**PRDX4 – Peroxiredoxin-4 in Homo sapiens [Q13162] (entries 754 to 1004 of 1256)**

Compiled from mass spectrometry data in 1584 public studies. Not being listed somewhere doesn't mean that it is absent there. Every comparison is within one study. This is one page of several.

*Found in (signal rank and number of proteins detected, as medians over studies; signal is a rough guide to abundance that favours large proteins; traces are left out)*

* H9 embryonic stem cells — rank 1400 of 4600 (1 study)
* placental villi — rank 1200 of 3200 (1 study)
* epidermis — rank 960 of 2300 (3 studies, 630 to 1100)
* mature monocyte-derived dendritic cells — rank 1300 of 3800 (1 study)
* kidney — rank 1100 of 3100 (8 studies, middle half 980 to 1200)
* meninges — rank 1100 of 2800 (2 studies, 860 to 1300)
* fibroblasts (Homo sapiens with Murine respirovirus) — rank 1800 of 7300 (1 study)
* peripheral blood mononuclear cells — rank 1600 of 5900 (5 studies, 570 to 2300)
* monocyte-derived mature dendritic cells (Homo sapiens with Human alphaherpesvirus 2) — rank 1300 of 3900 (1 study)
* right ventricle myocardium — rank 1100 of 2600 (1 study)
* Patu-T cells — rank 1100 of 2800 (1 study)
* mature monocyte-derived dendritic cells (Homo sapiens with human herpesvirus 2) — rank 1300 of 3800 (1 study)
* placental villi (Homo sapiens with Zika virus) — rank 1200 of 3200 (1 study)
* RC-K8 cells — rank 1900 of 7800 (1 study)
* gastric tumor stroma — rank 830 of 1500 (1 study)
* HPAC cells — rank 1000 of 2400 (3 studies, 980 to 1400)
* red blood cells — rank 640 of 930 (1 study)
* B cells — rank 1500 of 4900 (2 studies, 290 to 2700)
* intermediate monocytes — rank 1400 of 4100 (1 study)
* monocyte-derived mature dendritic cells — rank 1300 of 3900 (1 study)
* mature monocyte-derived dendritic cells (Homo sapiens with human herpesvirus 1) — rank 1300 of 3800 (1 study)
* myocardium — rank 1100 of 2800 (1 study)
* cervical squamous cell carcinoma cells — rank 1700 of 6300 (1 study)
* induced regulatory T cells — rank 1300 of 3500 (1 study)
* organotypic epidermis — rank 1800 of 6700 (1 study)
* Ewing sarcoma xenograft tumors (Homo sapiens with Mus musculus) — rank 1600 of 5600 (1 study)
* AsPC-1 cells — rank 1400 of 4000 (3 studies, 1100 to 2100)
* femoral artery — rank 1300 of 3600 (1 study)
* type 2 skeletal muscle fibers — rank 950 of 1900 (1 study)
* low-density neutrophils — rank 1300 of 3200 (1 study)
* left ventricle myocardium — rank 1200 of 2700 (2 studies, 1000 to 1300)
* tubulointerstitium — rank 790 of 1300 (1 study)
* adipose tissue mast cells — rank 1200 of 3000 (1 study)
* RD cells (Homo sapiens with Enterovirus A71) — rank 1100 of 2600 (1 study)
* iPSC-derived neurons — rank 1800 of 6800 (6 studies, 780 to 2800)
* heart left ventricle — rank 1700 of 5500 (3 studies, 1500 to 2300)
* cultured breast cell line — rank 1900 of 6900 (1 study)
* ovarian clear cell carcinoma cells — rank 1800 of 6100 (1 study)
* mesangial cells — rank 1900 of 6800 (1 study)
* maternal-fetal contact region — rank 800 of 1200 (1 study)
* CD8+ CAR-T cells — rank 1800 of 6400 (1 study)
* dentate gyrus — rank 1600 of 4900 (1 study)
* HepaRG cells — rank 1100 of 2300 (2 studies, 600 to 1600)
* cancer cell lines — rank 1900 of 6900 (2 studies, 1200 to 2600)
* brainstem — rank 1500 of 4000 (1 study)
* embryo — rank 810 of 1200 (1 study)
* cerebellum — rank 1400 of 3700 (5 studies, 660 to 2100)
* HFFF2 cells (Homo sapiens with Human betaherpesvirus 5) — rank 2000 of 6800 (1 study)
* intervertebral disc — rank 890 of 1400 (1 study)
* circulating osteoprogenitor cells — rank 1300 of 2900 (1 study)
* gingiva — rank 910 of 1400 (1 study)
* LM2 cells — rank 2100 of 7400 (1 study)
* dermal interstitial fluid — rank 870 of 1300 (1 study)
* U1 cells (Homo sapiens with Human immunodeficiency virus 1) — rank 2000 of 6400 (1 study)
* skin mast cells — rank 1300 of 2900 (1 study)
* Purkinje cells — rank 1400 of 3400 (1 study)
* tumor interstitial fluid — rank 1200 of 2200 (1 study)
* gastric tumor tissue — rank 960 of 1500 (1 study)
* 1BR3-hTERT cells — rank 2200 of 7400 (1 study)
* paraganglioma — rank 1500 of 3500 (1 study)
* cortical plate — rank 1300 of 2600 (1 study)
* skin-derived mast cells — rank 1600 of 4100 (1 study)
* skeletal muscle — rank 1200 of 2400 (13 studies, middle half 990 to 1700)
* HFFF2 cells — rank 2100 of 6700 (1 study)
* Huh-7 Lunet cells — rank 1300 of 2700 (1 study)
* substantia nigra — rank 1800 of 5000 (2 studies, 1800 to 1900)
* soleus muscle — rank 1800 of 4700 (2 studies, 1700 to 1800)
* TEX cells — rank 2100 of 6800 (1 study)
* neutrophils — rank 1600 of 3900 (2 studies, 1300 to 1900)
* SCC13 cells — rank 1700 of 4400 (1 study)
* kidney tubulointerstitium — rank 2200 of 6800 (1 study)
* SUIT-2.028 cells — rank 1100 of 1700 (1 study)
* white matter — rank 1600 of 3600 (3 studies, 630 to 3900)
* bile — rank 1200 of 2000 (2 studies)
* CD8+ T cell clones — rank 1400 of 2800 (1 study)
* type 1 skeletal muscle fibers — rank 1200 of 1900 (1 study)
* 451Lu cells — rank 1700 of 4000 (1 study)
* gastric tumor tissue immune cells — rank 1100 of 1600 (1 study)
* monocyte-derived dendritic cells — rank 1300 of 2100 (1 study)
* cerebral cortex — rank 2100 of 5500 (4 studies, 1600 to 3200)
* uterine fluid — rank 1400 of 2400 (1 study)
* placenta barrier model — rank 2400 of 7000 (1 study)
* giant cell tumor of bone cells — rank 2400 of 7000 (1 study)
* blood — rank 1600 of 3400 (1 study)
* CD8+ T cells — rank 1500 of 2800 (2 studies, 1200 to 1700)
* kidney cortex — rank 1600 of 3100 (3 studies, 180 to 2300)
* bronchoalveolar lavage fluid — rank 1300 of 2000 (3 studies, 1100 to 1500)
* CHME3 cells — rank 1800 of 3800 (1 study)
* Ishikawa cells — rank 2200 of 5400 (2 studies, 320 to 4000)
* nasal epithelium ALI culture (Homo sapiens with Severe acute respiratory syndrome coronavirus 2) — rank 2000 of 4300 (1 study)
* MDA-MB-231-LM2 cells — rank 2200 of 5600 (1 study)
* kidney tubules — rank 2100 of 5000 (1 study)
* imBMEP-A cells — rank 1800 of 3500 (1 study)
* DAOY cells — rank 2300 of 5900 (2 studies, 1700 to 3000)
* pleura — rank 2300 of 5500 (1 study)
* CD4+CCR6+ T cells — rank 2200 of 5000 (1 study)
* HFE145 cells — rank 1500 of 2400 (1 study)
* NALM-6 cells — rank 2800 of 8100 (1 study)
* tumor — rank 2500 of 6200 (1 study)
* Burkitt lymphoma tumor — rank 2200 of 4900 (1 study)
* iPSC-derived neural cells — rank 2900 of 8300 (1 study)
* nasal epithelium ALI culture — rank 2100 of 4300 (1 study)
* hippocampus — rank 2100 of 4200 (3 studies, 1800 to 2900)
* iPSC-derived neuronal cells — rank 2800 of 7600 (1 study)
* dental plaque (microbial community with Homo sapiens) — rank 1600 of 2500 (1 study)
* thymus — rank 1800 of 3100 (1 study)
* feces (microbial community with Homo sapiens) — rank 1800 of 3000 (1 study)
* chronic lymphocytic leukemia cells — rank 2000 of 3800 (3 studies, 1500 to 2000)
* MOLT-4 cells — rank 2500 of 5600 (2 studies, 1800 to 3200)
* regulatory T cells — rank 1900 of 3100 (1 study)
* olfactory bulb — rank 2000 of 3000 (2 studies, 1700 to 2300)
* CD4+ CAR-T cells — rank 2600 of 5100 (1 study)
* premotor cortex — rank 2300 of 3700 (1 study)
* conventional CD4+ T cells — rank 2100 of 3000 (1 study)
* perirhinal cortex — rank 2700 of 4900 (1 study)
* embryoid bodies — rank 3300 of 7200 (1 study)
* blood neutrophils — rank 2500 of 4000 (7 studies, 1100 to 2700)
* CA1 region of hippocampus — rank 2900 of 5300 (1 study)
* temporal cortex — rank 2800 of 4800 (2 studies, 2700 to 2800)
* entorhinal cortex — rank 2800 of 4800 (1 study)
* memory T cells — rank 3100 of 5500 (1 study)
* KM12 cells — rank 3100 of 5500 (2 studies, 2600 to 3600)
* prefrontal cortex — rank 4100 of 8500 (1 study)
* naive T cells — rank 3300 of 5400 (1 study)
* OCI-Ly1 cells — rank 4500 of 7900 (1 study)

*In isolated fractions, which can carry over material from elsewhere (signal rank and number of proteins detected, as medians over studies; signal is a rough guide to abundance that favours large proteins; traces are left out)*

* K562 cells, mitochondria soluble fraction — rank 15 of 2200 (1 study)
* HEK293T cells, REEP5-positive ER membrane vesicles — rank 44 of 3700 (1 study)
* LAPC-4 cells, extracellular vesicles — rank 58 of 5600 (1 study)
* K562 cells, mitochondria — rank 44 of 3100 (1 study)
* HEK293 cells, mitochondria — rank 52 of 3100 (6 studies, 3 to 160)
* DOK cells, migrasomes — rank 46 of 2300 (1 study)
* K562 cells, mitochondria insoluble fraction — rank 54 of 2700 (1 study)
* HEK293F cells, microsomes — rank 73 of 3500 (1 study)
* HEK293T cells, gel filtration complex fractions — rank 51 of 1500 (1 study)
* PC-3 cells, extracellular vesicles — rank 80 of 3600 (1 study)
* liver, microsomes — rank 110 of 3800 (1 study)
* HEK293T cells, SEC61b-positive ER membrane vesicles — rank 76 of 1700 (1 study)
* NCCIT cells, membranes — rank 110 of 3400 (1 study)
* liver, mitochondria — rank 42 of 480 (1 study)
* NGP cells, plasma membrane — rank 140 of 5500 (1 study)
* HEK293T cells, microsomes — rank 160 of 6400 (1 study)
* IMR-90 cells, soluble fraction — rank 170 of 7100 (1 study)
* myeloma plasma cells, cell surface — rank 93 of 2000 (1 study)
* liver, RIPA-soluble fraction — rank 100 of 2200 (1 study)
* U2OS cells, mitochondria — rank 100 of 2100 (1 study)
* fibroblasts, mitochondria-enriched membranes — rank 120 of 3100 (1 study)
* SU-DHL-5 cells, chromatin — rank 140 of 3400 (1 study)
* glioblastoma cells, mitochondria-associated membranes — rank 210 of 7500 (1 study)
* LNCaP cells, extracellular vesicles — rank 150 of 3800 (1 study)
* A549 cells, late endosomes (Homo sapiens with Influenza A virus) — rank 210 of 7200 (1 study)
* fibroblasts, mitochondria — rank 120 of 2300 (1 study)
* U2OS cells, mitochondria-enriched membranes — rank 160 of 3900 (1 study)
* MDA-MB-231 cells, membranes — rank 190 of 4300 (1 study)
* engineered vascular tissue, soluble extract — rank 270 of 8100 (1 study)
* ASC52telo cells, extracellular vesicles — rank 190 of 3700 (1 study)
* liver, low-speed pellet — rank 200 of 3600 (1 study)
* trophectoderm stem cells, cell surface — rank 110 of 1000 (1 study)
* umbilical vein endothelial cells, mitochondria — rank 180 of 2900 (1 study)
* HEK293F cells, cytoplasm — rank 260 of 5700 (1 study)
* Caco-2 cells, culture medium — rank 160 of 2100 (2 studies, 84 to 230)
* MIA PaCa-2 cells, soluble fraction — rank 150 of 2000 (1 study)
* HCT116 cells, membranes — rank 220 of 3800 (1 study)
* A549 cells, early endosomes (Homo sapiens with Influenza A virus) — rank 320 of 7400 (1 study)
* HEK293T cells, lysosomes — rank 200 of 2700 (1 study)
* HEK293T cells, FUS droplets — rank 190 of 2400 (1 study)
* KG-1a cells, SMA-resistant membranes — rank 210 of 2700 (1 study)
* liver, RIPA-insoluble fraction — rank 160 of 1600 (1 study)
* MM.1S cells, cell surface — rank 220 of 2900 (1 study)
* U2OS cells, mitochondrial membranes — rank 250 of 3600 (1 study)
* MCF7 cells, membrane and organelle fraction — rank 180 of 1800 (1 study)
* vascular smooth muscle cells, extracellular vesicles — rank 260 of 3900 (1 study)
* bronchial epithelial cells, mucus — rank 270 of 4000 (1 study)
* nasal epithelial cells, mucus — rank 270 of 4000 (1 study)
* salivary pellicle, 3-min pellicle — rank 90 of 440 (1 study)
* SH-SY5Y cells, extracellular neuromelanin-like granules — rank 190 of 1900 (1 study)
* TOM-1 cells, cell surface — rank 220 of 2300 (1 study)
* HEK293 cells, soluble fraction — rank 300 of 4300 (1 study)
* SUP-B15 cells, cell surface — rank 220 of 2300 (1 study)
* HCT116 cells, culture medium — rank 230 of 2400 (2 studies, 190 to 270)
* HEK293 cells, exported nanoparticle-condensate complexes — rank 240 of 2500 (1 study)
* placenta, culture medium — rank 92 of 360 (1 study)
* K562 cells, lysosomes — rank 300 of 3700 (1 study)
* NB-EBC1 cells, plasma membrane — rank 350 of 5000 (1 study)
* mesenchymal stromal cells, extracellular vesicles — rank 230 of 2200 (1 study)
* SUM159PT cells, lipid droplets — rank 130 of 620 (1 study)
* pancreatic ductal adenocarcinoma cells, secretome — rank 290 of 3100 (1 study)
* amniotic epithelial cells, culture medium — rank 160 of 890 (1 study)
* THP-1 macrophages, lipid droplets — rank 210 of 1600 (1 study)
* induced pluripotent stem cells, mitochondria-enriched membranes — rank 300 of 3300 (1 study)
* MRC-5 cells, membranes — rank 160 of 870 (1 study)
* AMO-1 cells, cell surface — rank 320 of 3400 (1 study)
* foreskin fibroblasts, cytoplasm — rank 430 of 5900 (1 study)
* umbilical vein endothelial cells, mitochondria (Homo sapiens with Acinetobacter baumannii) — rank 290 of 2600 (1 study)
* MDA-MB-231 cells, extracellular vesicles — rank 250 of 1800 (4 studies, 250 to 350)
* RPMI 8226 cells, cell surface — rank 320 of 2900 (2 studies, 45 to 590)
* IMR-5 cells, plasma membrane — rank 400 of 4500 (1 study)
* amniotic mesenchymal stem cells, culture medium — rank 190 of 970 (1 study)
* Kelly cells, plasma membrane — rank 350 of 3400 (1 study)
* metastatic melanoma tissue, extracellular vesicles — rank 470 of 6000 (1 study)
* HCT116 cells, cytoplasm — rank 330 of 3000 (2 studies, 270 to 390)
* retinal pigment epithelium, mitochondria-enriched fraction — rank 390 of 4100 (1 study)
* adipocytes, culture medium — rank 240 of 1600 (1 study)
* SiHa cells, cytoplasm — rank 290 of 2200 (1 study)
* HF-TERT fibroblasts, cell surface (Homo sapiens with human cytomegalovirus) — rank 260 of 1700 (1 study)
* virions (Zaire ebolavirus with Homo sapiens) — rank 360 of 3300 (1 study)
* virions (Human betaherpesvirus 5 with Homo sapiens) — rank 310 of 2300 (2 studies, 290 to 320)
* HAP1 cells, mitochondria — rank 340 of 2700 (1 study)
* HD-MB03 cells, nucleus — rank 300 of 2200 (1 study)
* IMR-90 cells, lysosomes — rank 240 of 1300 (1 study)
* blood plasma, extracellular vesicles — rank 290 of 1900 (2 studies, 180 to 400)
* HEK293 cells, culture medium — rank 240 of 1300 (1 study)
* SK-N-BE(2)-C cells, plasma membrane — rank 480 of 4900 (1 study)
* SH-SY5Y cells, plasma membrane — rank 480 of 4600 (1 study)
* adipocytes, mitochondria — rank 320 of 2000 (1 study)
* MIA PaCa-2 cells, culture medium — rank 360 of 2600 (2 studies, 320 to 410)
* skin, amyloid fibril extract — rank 310 of 1900 (1 study)
* iPSC-derived motor neurons, synaptosomes — rank 420 of 3300 (1 study)
* pancreatic stellate cells, culture medium — rank 340 of 2100 (1 study)
* HepG2 cells, mitochondria — rank 300 of 1700 (1 study)
* N/TERT keratinocytes, cell surface — rank 400 of 2800 (1 study)
* HEK293 cells, cytosol — rank 440 of 3500 (1 study)
* iPSC-derived cardiomyocytes, culture medium — rank 290 of 1500 (1 study)
* neuroblastoma xenograft, plasma membrane — rank 490 of 4300 (1 study)
* kidney organoids, cellular fraction — rank 500 of 4100 (1 study)
* C-33 A cells, cytoplasm — rank 370 of 2300 (1 study)
* H522 cells, culture medium — rank 280 of 1300 (1 study)
* glioblastoma cells, culture medium — rank 380 of 2300 (2 studies)
* H69AR cells, membranes — rank 230 of 830 (1 study)
* HPDE cells, culture medium — rank 360 of 2000 (1 study)
* iPSC-derived cortical neurons, insoluble fraction — rank 460 of 3200 (1 study)
* HEK293F cells, sucrose cushion pellet — rank 370 of 2000 (1 study)
* aorta, anion exchange early peak — rank 280 of 1200 (1 study)
* BLaER1 cells, chromatin — rank 570 of 4800 (1 study)
* SW480 cells, culture medium — rank 590 of 5100 (1 study)
* brain white matter, myelin — rank 560 of 4600 (1 study)
* BJ fibroblasts, protein aggregates — rank 320 of 1500 (1 study)
* MIA PaCa-2 cells, membranes — rank 410 of 2300 (1 study)
* appendix, lysosome-enriched fraction — rank 390 of 2100 (1 study)
* ascites, extracellular vesicles — rank 470 of 2900 (1 study)
* RKO cells, culture medium — rank 400 of 2200 (1 study)
* MRC-5 cells, extracellular vesicles — rank 250 of 830 (1 study)
* adipose-derived mesenchymal stromal cells, culture medium — rank 260 of 880 (3 studies, 200 to 660)
* breast fibroblasts, extracellular vesicles — rank 300 of 1100 (1 study)
* SH-SY5Y cells, mitochondria — rank 480 of 3000 (1 study)
* naive pluripotent stem cells, chromatin — rank 660 of 5600 (1 study)
* H1299 cells, nuclear inclusions — rank 520 of 3300 (1 study)
* NLF cells, plasma membrane — rank 600 of 4300 (1 study)
* MCF7 cells, nucleus — rank 290 of 980 (1 study)
* HL-60 cells, SMA-resistant membranes — rank 350 of 1400 (1 study)
* MDA-MB-231 cells, cytosol — rank 620 of 4200 (1 study)
* trophectoderm stem cells, extracellular vesicles — rank 470 of 2300 (1 study)